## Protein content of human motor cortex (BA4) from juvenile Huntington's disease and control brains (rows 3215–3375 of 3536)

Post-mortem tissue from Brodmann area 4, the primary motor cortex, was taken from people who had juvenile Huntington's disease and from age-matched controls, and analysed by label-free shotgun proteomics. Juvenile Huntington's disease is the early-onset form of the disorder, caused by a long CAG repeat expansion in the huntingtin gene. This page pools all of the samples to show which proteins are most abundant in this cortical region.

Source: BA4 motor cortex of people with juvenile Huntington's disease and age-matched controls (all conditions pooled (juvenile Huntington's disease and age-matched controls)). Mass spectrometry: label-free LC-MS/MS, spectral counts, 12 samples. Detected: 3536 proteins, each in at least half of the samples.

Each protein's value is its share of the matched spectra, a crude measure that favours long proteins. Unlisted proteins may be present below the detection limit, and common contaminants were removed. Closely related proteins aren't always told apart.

3215. LRRC8D Volume-regulated anion channel subunit LRRC8D [Q7L1W4]: 17 ppm, found in 8 of 12
3216. MCTP1 Multiple C2 and transmembrane domain-containing protein 1 [Q6DN14]: 17 ppm, found in 8 of 12
3217. COPG2 Coatomer subunit gamma-2 [Q9UBF2]: 17 ppm, found in 9 of 12
3218. STX8 Syntaxin-8 [Q9UNK0]: 17 ppm, found in 8 of 12
3219. TCEAL5 Transcription elongation factor A protein-like 5 [Q5H9L2]: 17 ppm, found in 7 of 12
3220. CARS2 Probable cysteine--tRNA ligase, mitochondrial [Q9HA77]: 17 ppm, found in 8 of 12
3221. ZPR1 Zinc finger protein ZPR1 [O75312]: 17 ppm, found in 11 of 12
3222. RABGGTB Geranylgeranyl transferase type-2 subunit beta [P53611]: 17 ppm, found in 8 of 12
3223. NUDT9 ADP-ribose pyrophosphatase, mitochondrial [Q9BW91]: 17 ppm, found in 9 of 12
3224. WASHC4 WASH complex subunit 4 [Q2M389]: 17 ppm, found in 8 of 12
3225. PI4K2A Phosphatidylinositol 4-kinase type 2-alpha [Q9BTU6]: 17 ppm, found in 9 of 12
3226. LPCAT4 Lysophospholipid acyltransferase LPCAT4 [Q643R3]: 17 ppm, found in 9 of 12
3227. ITGB4 Integrin beta-4 [P16144]: 17 ppm, found in 8 of 12
3228. CCM2 Cerebral cavernous malformations 2 protein [Q9BSQ5]: 17 ppm, found in 10 of 12
3229. LRRTM4 Leucine-rich repeat transmembrane neuronal protein 4 [Q86VH4]: 17 ppm, found in 10 of 12
3230. TBC1D15 TBC1 domain family member 15 [Q8TC07]: 17 ppm, found in 8 of 12
3231. MMP24OS Protein MMP24OS [A0A0U1RRL7]: 17 ppm, found in 8 of 12
3232. RUSF1 RUS family member 1 [Q96GQ5]: 17 ppm, found in 9 of 12
3233. RABL3 Rab-like protein 3 [Q5HYI8]: 17 ppm, found in 10 of 12
3234. RGN Regucalcin [Q15493]: 17 ppm, found in 7 of 12
3235. LACTB2 Endoribonuclease LACTB2 [Q53H82]: 17 ppm, found in 8 of 12
3236. TP53RK EKC/KEOPS complex subunit TP53RK [Q96S44]: 17 ppm, found in 9 of 12
3237. EIF1AY/EIF1AX Eukaryotic translation initiation factor 1A, Y-chromosomal [O14602]: 17 ppm, found in 6 of 12
3238. CSNK1E Casein kinase I isoform epsilon [P49674]: 17 ppm, found in 7 of 12
3239. RABL2A/RABL2B Rab-like protein 2A [Q9UBK7]: 17 ppm, found in 8 of 12
3240. VWA8 von Willebrand factor A domain-containing protein 8 [A3KMH1]: 17 ppm, found in 7 of 12
3241. TBC1D23 TBC1 domain family member 23 [Q9NUY8]: 17 ppm, found in 9 of 12
3242. CHRM1 Muscarinic acetylcholine receptor M1 [P11229]: 17 ppm, found in 8 of 12
3243. DDX42 ATP-dependent RNA helicase DDX42 [Q86XP3]: 17 ppm, found in 9 of 12
3244. FAF1 FAS-associated factor 1 [Q9UNN5]: 17 ppm, found in 8 of 12
3245. SLC39A14 Metal cation symporter ZIP14 [Q15043]: 17 ppm, found in 9 of 12
3246. MRPL11 Large ribosomal subunit protein uL11m [Q9Y3B7]: 17 ppm, found in 7 of 12
3247. BLTP3A Bridge-like lipid transfer protein family member 3A [Q6BDS2]: 17 ppm, found in 9 of 12
3248. TMED7 Transmembrane emp24 domain-containing protein 7 [Q9Y3B3]: 17 ppm, found in 6 of 12
3249. PPP1R3F Protein phosphatase 1 regulatory subunit 3F [Q6ZSY5]: 17 ppm, found in 7 of 12
3250. BTN3A3 Butyrophilin subfamily 3 member A3 [O00478]: 17 ppm, found in 6 of 12
3251. TRIM25 E3 ubiquitin/ISG15 ligase TRIM25 [Q14258]: 16 ppm, found in 8 of 12
3252. ZNF428 Zinc finger protein 428 [Q96B54]: 16 ppm, found in 6 of 12
3253. RAB33A Ras-related protein Rab-33A [Q14088]: 16 ppm, found in 8 of 12
3254. KCTD21 BTB/POZ domain-containing protein KCTD21 [Q4G0X4]: 16 ppm, found in 8 of 12
3255. GCAT 2-amino-3-ketobutyrate coenzyme A ligase, mitochondrial [O75600]: 16 ppm, found in 7 of 12
3256. DCTN5 Dynactin subunit 5 [Q9BTE1]: 16 ppm, found in 8 of 12
3257. TMEM167A Protein kish-A [Q8TBQ9]: 16 ppm, found in 11 of 12
3258. CES1 Liver carboxylesterase 1 [P23141]: 16 ppm, found in 7 of 12
3259. ERAP1 Endoplasmic reticulum aminopeptidase 1 [Q9NZ08]: 16 ppm, found in 6 of 12
3260. LACTB Serine beta-lactamase-like protein LACTB, mitochondrial [P83111]: 16 ppm, found in 8 of 12
3261. PRKAA2 5'-AMP-activated protein kinase catalytic subunit alpha-2 [P54646]: 16 ppm, found in 8 of 12
3262. RPL35A Large ribosomal subunit protein eL33 [P18077]: 16 ppm, found in 8 of 12
3263. TBC1D4 TBC1 domain family member 4 [O60343]: 16 ppm, found in 7 of 12
3264. PDE6D Retinal rod rhodopsin-sensitive cGMP 3',5'-cyclic phosphodiesterase subunit delta [O43924]: 16 ppm, found in 7 of 12
3265. EIF2A Eukaryotic translation initiation factor 2A [Q9BY44]: 16 ppm, found in 7 of 12
3266. WDFY3 WD repeat and FYVE domain-containing protein 3 [Q8IZQ1]: 16 ppm, found in 9 of 12
3267. HEATR5B HEAT repeat-containing protein 5B [Q9P2D3]: 15 ppm, found in 7 of 12
3268. TSR2 Pre-rRNA-processing protein TSR2 homolog [Q969E8]: 15 ppm, found in 9 of 12
3269. NTNG1 Netrin-G1 [Q9Y2I2]: 15 ppm, found in 7 of 12
3270. GMPPB Mannose-1-phosphate guanylyltransferase catalytic subunit beta [Q9Y5P6]: 15 ppm, found in 8 of 12
3271. DHRS11 Dehydrogenase/reductase SDR family member 11 [Q6UWP2]: 15 ppm, found in 8 of 12
3272. SHISA4 Protein shisa-4 [Q96DD7]: 15 ppm, found in 8 of 12
3273. NASP Nuclear autoantigenic sperm protein [P49321]: 15 ppm, found in 9 of 12
3274. HAX1 HCLS1-associated protein X-1 [O00165]: 15 ppm, found in 9 of 12
3275. RBFOX1 RNA binding protein fox-1 homolog 1 [Q9NWB1]: 15 ppm, found in 9 of 12
3276. SMAP Small acidic protein [O00193]: 15 ppm, found in 7 of 12
3277. B4GAT1 Beta-1,4-glucuronyltransferase 1 [O43505]: 15 ppm, found in 7 of 12
3278. HERC4 Probable E3 ubiquitin-protein ligase HERC4 [Q5GLZ8]: 15 ppm, found in 8 of 12
3279. MACF1 Microtubule-actin cross-linking factor 1, isoforms 1/2/3/5 [H3BQK9]: 15 ppm, found in 8 of 12
3280. DHX30 ATP-dependent RNA helicase DHX30 [Q7L2E3]: 15 ppm, found in 6 of 12
3281. TMEM94 Transmembrane protein 94 [Q12767]: 15 ppm, found in 8 of 12
3282. CYP4X1 Cytochrome P450 4X1 [Q8N118]: 15 ppm, found in 9 of 12
3283. MAVS Mitochondrial antiviral-signaling protein [Q7Z434]: 15 ppm, found in 7 of 12
3284. ALDH16A1 Aldehyde dehydrogenase family 16 member A1 [Q8IZ83]: 15 ppm, found in 8 of 12
3285. DOCK5 Dedicator of cytokinesis protein 5 [Q9H7D0]: 15 ppm, found in 7 of 12
3286. PPP1R8 Nuclear inhibitor of protein phosphatase 1 [Q12972]: 15 ppm, found in 8 of 12
3287. ACY1 Aminoacylase-1 [Q03154]: 15 ppm, found in 8 of 12
3288. SVOP Synaptic vesicle 2-related protein [Q8N4V2]: 15 ppm, found in 7 of 12
3289. CCDC124 Coiled-coil domain-containing protein 124 [Q96CT7]: 15 ppm, found in 6 of 12
3290. ATP2C1 Calcium-transporting ATPase [B4E2Q0]: 15 ppm, found in 7 of 12
3291. FXR1 RNA-binding protein FXR1 [P51114]: 15 ppm, found in 7 of 12
3292. TSC22D4 TSC22 domain family protein 4 [H7BZ77]: 15 ppm, found in 7 of 12
3293. APLP2 Amyloid beta precursor like protein 2 [Q06481]: 15 ppm, found in 8 of 12
3294. PIR Pirin [O00625]: 15 ppm, found in 7 of 12
3295. RPL34 Large ribosomal subunit protein eL34 [P49207]: 15 ppm, found in 8 of 12
3296. COMMD5 COMM domain-containing protein 5 [Q9GZQ3]: 15 ppm, found in 9 of 12
3297. ENPP4 Bis(5'-adenosyl)-triphosphatase ENPP4 [Q9Y6X5]: 15 ppm, found in 8 of 12
3298. MACROD2 ADP-ribose glycohydrolase MACROD2 [A1Z1Q3]: 15 ppm, found in 8 of 12
3299. GFOD1 Glucose-fructose oxidoreductase domain-containing protein 1 [Q9NXC2]: 15 ppm, found in 7 of 12
3300. CELF4 CUGBP Elav-like family member 4 [Q9BZC1]: 15 ppm, found in 6 of 12
3301. MTMR9 Myotubularin-related protein 9 [Q96QG7]: 15 ppm, found in 8 of 12
3302. TP53I3 Quinone oxidoreductase PIG3 [Q53FA7]: 15 ppm, found in 7 of 12
3303. DHRS7B Dehydrogenase/reductase SDR family member 7B [Q6IAN0]: 15 ppm, found in 7 of 12
3304. ABCB7 Iron-sulfur clusters transporter ABCB7, mitochondrial [O75027]: 15 ppm, found in 8 of 12
3305. FUBP3 Far upstream element-binding protein 3 [Q96I24]: 15 ppm, found in 7 of 12
3306. AARS2 Alanine--tRNA ligase, mitochondrial [Q5JTZ9]: 15 ppm, found in 7 of 12
3307. SHFL Shiftless antiviral inhibitor of ribosomal frameshifting protein [Q9NUL5]: 14 ppm, found in 7 of 12
3308. ITPKB Inositol-trisphosphate 3-kinase B [P27987]: 14 ppm, found in 6 of 12
3309. TBC1D7 TBC1 domain family member 7 [Q9P0N9]: 14 ppm, found in 7 of 12
3310. SCRN2 Secernin-2 [Q96FV2]: 14 ppm, found in 7 of 12
3311. FXR2 RNA-binding protein FXR2 [P51116]: 14 ppm, found in 7 of 12
3312. THTPA Thiamine-triphosphatase [Q9BU02]: 14 ppm, found in 9 of 12
3313. MYO1B Unconventional myosin-Ib [O43795]: 14 ppm, found in 7 of 12
3314. PPP1R1A Protein phosphatase 1 regulatory subunit 1A [Q13522]: 14 ppm, found in 7 of 12
3315. EPB41L5 Band 4.1-like protein 5 [Q9HCM4]: 14 ppm, found in 9 of 12
3316. ALDH18A1 Delta-1-pyrroline-5-carboxylate synthase [P54886]: 14 ppm, found in 7 of 12
3317. CFAP36 Cilia- and flagella-associated protein 36 [Q96G28]: 14 ppm, found in 7 of 12
3318. SNX32 Sorting nexin-32 [Q86XE0]: 14 ppm, found in 7 of 12
3319. VTI1B Vesicle transport through interaction with t-SNAREs homolog 1B [Q9UEU0]: 14 ppm, found in 7 of 12
3320. VPS39 Vam6/Vps39-like protein [Q96JC1]: 14 ppm, found in 8 of 12
3321. CNTN2 Contactin-2 [Q02246]: 14 ppm, found in 9 of 12
3322. FIP1L1 Pre-mRNA 3'-end-processing factor FIP1 [Q6UN15]: 14 ppm, found in 9 of 12
3323. TMED2 Transmembrane emp24 domain-containing protein 2 [Q15363]: 14 ppm, found in 8 of 12
3324. CLUH Clustered mitochondria protein homolog [O75153]: 14 ppm, found in 6 of 12
3325. SEH1L Nucleoporin SEH1 [Q96EE3]: 14 ppm, found in 9 of 12
3326. EEFSEC Selenocysteine-specific elongation factor [P57772]: 14 ppm, found in 7 of 12
3327. TUBB6 Tubulin beta-6 chain [Q9BUF5]: 14 ppm, found in 6 of 12
3328. EIF2B1 Translation initiation factor eIF2B subunit alpha [Q14232]: 13 ppm, found in 9 of 12
3329. PGBD5 PiggyBac transposable element-derived protein 5 [Q8N414]: 13 ppm, found in 7 of 12
3330. TCP10L2 T-complex protein 10A homolog 2 [J3QSS5]: 13 ppm, found in 7 of 12
3331. IFIT1 Antiviral innate immune response effector IFIT1 [P09914]: 13 ppm, found in 7 of 12
3332. STAU2 Double-stranded RNA-binding protein Staufen homolog 2 [Q9NUL3]: 13 ppm, found in 8 of 12
3333. GET4 Golgi to ER traffic protein 4 homolog [Q7L5D6]: 13 ppm, found in 6 of 12
3334. ABLIM3 Actin-binding LIM protein 3 [O94929]: 13 ppm, found in 7 of 12
3335. PYM1 Partner of Y14 and mago [Q9BRP8]: 13 ppm, found in 8 of 12
3336. MTHFD1L Monofunctional C1-tetrahydrofolate synthase, mitochondrial [Q6UB35]: 13 ppm, found in 7 of 12
3337. STRIP1 Striatin-interacting protein 1 [Q5VSL9]: 13 ppm, found in 7 of 12
3338. BMPR2 Bone morphogenetic protein receptor type-2 [Q13873]: 13 ppm, found in 8 of 12
3339. SYNE1 Nesprin-1 [Q8NF91]: 13 ppm, found in 8 of 12
3340. TRAPPC6B Trafficking protein particle complex subunit 6B [Q86SZ2]: 13 ppm, found in 7 of 12
3341. NWD2 NACHT and WD repeat domain-containing protein 2 [Q9ULI1]: 13 ppm, found in 8 of 12
3342. BLOC1S2 Biogenesis of lysosome-related organelles complex 1 subunit 2 [Q6QNY1]: 13 ppm, found in 7 of 12
3343. SRSF5 Serine/arginine-rich splicing factor 5 [Q13243]: 13 ppm, found in 6 of 12
3344. SMAD2 Mothers against decapentaplegic homolog 2 [Q15796]: 13 ppm, found in 7 of 12
3345. CCDC51 Mitochondrial potassium channel [Q96ER9]: 13 ppm, found in 8 of 12
3346. TMX1 Thioredoxin-related transmembrane protein 1 [Q9H3N1]: 13 ppm, found in 7 of 12
3347. CHMP7 Charged multivesicular body protein 7 [Q8WUX9]: 13 ppm, found in 7 of 12
3348. PLPPR4 Phospholipid phosphatase-related protein type 4 [Q7Z2D5]: 13 ppm, found in 6 of 12
3349. GRAMD2B GRAM domain-containing protein 2B [Q96HH9]: 13 ppm, found in 6 of 12
3350. RGS14 Regulator of G-protein signaling 14 [O43566]: 13 ppm, found in 8 of 12
3351. SETD3 Actin-histidine N-methyltransferase [Q86TU7]: 13 ppm, found in 7 of 12
3352. RBM8A RNA-binding protein 8A [Q9Y5S9]: 13 ppm, found in 7 of 12
3353. VPS8 Vacuolar protein sorting-associated protein 8 homolog [Q8N3P4]: 13 ppm, found in 6 of 12
3354. RWDD1 RWD domain-containing protein 1 [Q9H446]: 13 ppm, found in 6 of 12
3355. FERMT3 Fermitin family homolog 3 [Q86UX7]: 12 ppm, found in 6 of 12
3356. JOSD2 Josephin-2 [Q8TAC2]: 12 ppm, found in 7 of 12
3357. IFITM3 Interferon-induced transmembrane protein 3 [Q01628]: 12 ppm, found in 6 of 12
3358. TAX1BP1 Tax1-binding protein 1 [Q86VP1]: 12 ppm, found in 8 of 12
3359. DKK3 Dickkopf-related protein 3 [Q9UBP4]: 12 ppm, found in 6 of 12
3360. HNRNPLL Heterogeneous nuclear ribonucleoprotein L-like [Q8WVV9]: 12 ppm, found in 8 of 12
3361. SURF4 Surfeit locus protein 4 [O15260]: 12 ppm, found in 7 of 12
3362. PKIA cAMP-dependent protein kinase inhibitor alpha [P61925]: 12 ppm, found in 7 of 12
3363. EDIL3 EGF-like repeat and discoidin I-like domain-containing protein 3 [O43854]: 12 ppm, found in 7 of 12
3364. RANBP2 E3 SUMO-protein ligase RanBP2 [P49792]: 12 ppm, found in 6 of 12
3365. PPM1G Protein phosphatase 1G [O15355]: 12 ppm, found in 7 of 12
3366. EML2 Echinoderm microtubule-associated protein-like 2 [K7EIK7]: 12 ppm, found in 8 of 12
3367. DGKG Diacylglycerol kinase gamma [P49619]: 12 ppm, found in 8 of 12
3368. CDC42SE2 CDC42 small effector protein 2 [Q9NRR3]: 12 ppm, found in 8 of 12
3369. LAMA4 Laminin subunit alpha-4 [Q16363]: 12 ppm, found in 7 of 12
3370. GOLGA3 Golgin subfamily A member 3 [Q08378]: 12 ppm, found in 7 of 12
3371. EPHB6 Ephrin type-B receptor 6 [O15197]: 12 ppm, found in 7 of 12
3372. CLPP ATP-dependent Clp protease proteolytic subunit, mitochondrial [Q16740]: 12 ppm, found in 6 of 12
3373. LIMK1 LIM domain kinase 1 [P53667]: 12 ppm, found in 8 of 12
3374. GTF2I General transcription factor II-I [P78347]: 12 ppm, found in 7 of 12
3375. SLC25A40 Mitochondrial glutathione transporter SLC25A40 [Q8TBP6]: 12 ppm, found in 6 of 12